# RHTO_07402 – WASH complex, F-actin capping protein, alpha subunit, Rhodotorula toruloides

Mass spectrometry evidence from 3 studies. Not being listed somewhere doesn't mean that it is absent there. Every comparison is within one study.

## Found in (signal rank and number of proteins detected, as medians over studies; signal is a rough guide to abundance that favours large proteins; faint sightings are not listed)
* cultured cells; #1200 of 2800 (3 studies, 730 to 1400)

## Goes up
* 120 h stationary phase vs 48 h exponential phase, in Rhodotorula toruloides cells grown on xylose in batch bioreactors: 1.6× (n=3)
* 168 h late stationary phase vs 48 h exponential phase, in Rhodotorula toruloides cells grown on xylose in batch bioreactors: 1.7× (n=3)